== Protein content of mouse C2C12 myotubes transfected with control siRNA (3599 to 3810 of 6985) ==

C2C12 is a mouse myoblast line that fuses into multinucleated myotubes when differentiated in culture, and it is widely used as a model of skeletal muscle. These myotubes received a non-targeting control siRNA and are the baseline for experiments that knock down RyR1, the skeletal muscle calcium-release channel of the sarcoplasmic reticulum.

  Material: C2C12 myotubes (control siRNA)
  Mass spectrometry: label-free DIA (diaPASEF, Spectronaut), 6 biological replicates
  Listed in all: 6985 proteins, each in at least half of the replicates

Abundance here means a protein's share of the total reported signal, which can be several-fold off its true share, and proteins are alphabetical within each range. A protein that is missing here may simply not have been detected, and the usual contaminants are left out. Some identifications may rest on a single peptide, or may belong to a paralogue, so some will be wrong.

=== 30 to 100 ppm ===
  Atg3 [Q9CPX6]
  Dido1 [Q8C9B9]
  Eif4ebp1 [Q60876]
  Gabarap [Q9DCD6]
  Prepl [Q8C167]
  Slc49a3 [Q8CE47]
  Slc6a9 [P28571]
  Stag1 [Q9D3E6]

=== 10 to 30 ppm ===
  Aatf [Q9JKX4]
  Adamts4 [Q8BNJ2]
  Adgrl3 [Q80TS3]
  Afdn [Q9QZQ1]
  Ahctf1 [Q8CJF7]
  Aifm2 [Q8BUE4]
  Ak4 [Q9WUR9]
  Akt2 [Q60823]
  Aldh9a1 [Q9JLJ2]
  Ammecr1 [Q9JHT5]
  Ankrd13a [Q80UP5]
  Ap1s2 [Q3TIV9]
  Ap3m1 [Q9JKC8]
  Ap3s2 [Q8BSZ2]
  Aph1a [Q8BVF7]
  Arhgef1 [Q61210]
  Arpc1a [Q9R0Q6]
  Atp11a [P98197]
  Atrx [Q61687]
  B4galt4 [Q9JJ04]
  Bag5 [Q8CI32]
  Brox [Q8K2Q7]
  Bysl [O54825]
  Cab39 [Q06138]
  Cavin2 [Q63918]
  Cdk2ap1 [O35207]
  Cfdp1 [O88271]
  Champ1 [Q8K327]
  Ciao1 [Q99KN2]
  Ciz1 [A2AN61]
  Cnst [Q8CBC4]
  Coa5 [Q99M07]
  Coq10b [Q3THF9]
  Cox19 [Q8K0C8]
  Csnk1g3 [A0A494BAP2]
  Cwc15 [Q9JHS9]
  Dab2 [P98078]
  Dcaf13 [Q6PAC3]
  Ddx19a [Q61655]
  Ddx20 [Q9JJY4]
  Dera [Q91YP3]
  Dhrs13 [Q5SS80]
  Dhrs7c [Q8CHS7]
  Dhx38 [Q80X98]
  Dimt1 [Q9D0D4]
  Dipk2a [Q3USZ8]
  Dmpk [P54265]
  Eif2b5 [Q8CHW4]
  Elp1 [Q7TT37]
  Emc10 [Q3TAS6]
  taurus) similar to Complement C4-A precursor (ENSEMBL:ENSBTAP00000007350)
  taurus) similar to apolipoprotein B, partial (ENSEMBL:ENSBTAP00000032840)
  Exd2 [Q8VEG4]
  Exoc1 [Q5PPR2]
  Exosc2 [Q8VBV3]
  Exosc3 [Q7TQK4]
  Extl2 [Q9ES89]
  Fam50a [Q9WV03]
  Fhod1 [Q6P9Q4]
  Fnta [Q61239]
  Focad [A2AKG8]
  Foxk1 [P42128]
  FRRS1 [Q8K385]
  Gcc1 [Q9D4H2]
  Gde1 [Q9JL56]
  Gm55359 [A0A2I3BQS8]
  Gmfb [Q9CQI3]
  Gng5 [Q80SZ7]
  Gorasp1 [Q91X51]
  Gpam [Q61586]
  Higd2a [Q9CQJ1]
  Hira [Q61666]
  Hscb [A0A0R4J0T0]
  Imp3 [Q921Y2]
  Ints11 [Q9CWS4]
  Jmjd1c [Q69ZK6]
  Jpt1 [P97825]
  Kif3b [Q61771]
  Ldah [Q8BVA5]
  Lig3 [P97386]
  Lpp [Q8BFW7]
  Lrch1 [P62046]
  Lyrm1 [Q9CQB7]
  Maco1 [Q7TQE6]
  Mamdc2 [A0A0R4J0J7]
  Map2k2 [Q63932]
  Mark2 [Q05512]
  Mblac2 [Q8BL86]
  Med30 [Q9CQI9]
  Mef2c [A0A0H2UKB6]
  Mief1 [Q8BGV8]
  Mief2 [Q5NCS9]
  Mlf2 [Q99KX1]
  Mrpl42 [Q9CPV3]
  Mrpl57 [Q9CQF8]
  Mrs2 [Q5NCE8]
  Mtif3 [Q9CZD5]
  Mtres1 [Q9CQF4]
  Nadk2 [Q8C5H8]
  Nars2 [Q8BGV0]
  Ncor2 [F8VQL9]
  Nedd4l [Q8CFI0]
  Nelfa [Q8BG30]
  Nelfb [A0A5H1ZRL3]
  Nfic [P70255]
  Nifk [Q91VE6]
  Nipbl [Q6KCD5]
  Nop10 [Q9CQS2]
  Nop14 [Q8R3N1]
  Nop16 [Q9CPT5]
  Nosip [Q9D6T0]
  Nqo2 [Q9JI75]
  Nrbp1 [Q99J45]
  Nt5c2 [Q3V1L4]
  Nvl [Q9DBY8]
  Ogdhl [B2RXT3]
  Pcnp [Q6P8I4]
  Pex11b [Q9Z210]
  Pfdn1 [Q9CWM4]
  Phf2 [Q9WTU0]
  Phospho1 [Q8R2H9]
  Pin1 [Q9QUR7]
  Pip4k2a [O70172]
  Polb [Q8K409]
  Ppil3 [Q9D6L8]
  Ppp6r3 [Q922D4]
  Prkab1 [Q9R078]
  Psme4 [Q5SSW2]
  Psph [Q99LS3]
  Pts [Q9R1Z7]
  Qsox2 [Q3TMX7]
  Rab8b [P61028]
  Rabep1 [O35551]
  Rabgef1 [Q9JM13]
  Rabggta [Q9JHK4]
  Ranbp3 [Q9CT10]
  Rap2c [Q8BU31]
  Rbm22 [Q8BHS3]
  Rbm28 [Q8CGC6]
  Rbms2 [Q8VC70]
  Riok3 [Q9DBU3]
  Rnf121 [Q8R1Z9]
  Rprd1a [Q8VDS4]
  Rwdd4 [Q9CPR1]
  Scn4a [Q9ER60]
  Sdc1 [P18828]
  Sdhd [Q9CXV1]
  Septin5 [Q9Z2Q6]
  Setd3 [Q91WC0]
  Sgpp1 [Q9JI99]
  Sh3d19 [A0A571BEF4]
  Sin3a [Q60520]
  Slc16a3 [P57787]
  Slc25a22 [Q9D6M3]
  Slc25a32 [Q8BMG8]
  Slc31a1 [Q8K211]
  Slc35a3 [Q8R1T4]
  Slc39a3 [Q99K24]
  Smc2 [Q8CG48]
  Snip1 [Q8BIZ6]
  Sp3 [O70494]
  Strip1 [Q8C079]
  Sumo2 [P61957]
  Supt5h [O55201]
  Susd6 [Q8BGE4]
  Tamm41 [Q3TUH1]
  Tax1bp1 [Q3UKC1]
  Tbc1d17 [Q8BYH7]
  Tcf25 [Q8R3L2]
  Tgfb1i1 [Q62219]
  Thumpd1 [Q99J36]
  Tmed3 [Q78IS1]
  Tmem120b [Q3TA38]
  Tmem168 [Q91VX9]
  Tmem47 [Q9JJG6]
  Tmem50a [Q9CXL1]
  Tra2a [Q6PFR5]
  Trappc13 [Q3TIR1]
  Trim27 [Q62158]
  Trip10 [Q8CJ53]
  Tspan14 [Q8QZY6]
  Tspan4 [Q9DCK3]
  Tsr1 [Q5SWD9]
  Tvp23b [Q9D8T4]
  Ube2k [P61087]
  Ube2v2 [Q9D2M8]
  Ube2z [Q3UE37]
  Ube4b [A0A571BD95]
  Ubtd1 [Q91WB7]
  Ubtd2 [Q6PGH0]
  Usp16 [Q99LG0]
  Vamp7 [P70280]
  Vcan [E9PYH0]
  Vps53 [Q8CCB4]
  Vrk3 [Q8K3G5]
  Wapl [Q65Z40]
  Wbp11 [Q923D5]
  Wdr46 [Q9Z0H1]
  Wwc2 [Q6NXJ0]
  Xpo5 [Q924C1]
  Yif1b [Q9CX30]
  Zdhhc3 [Q8R173]
  Zhx2 [Q8C0C0]
  Zw10 [O54692]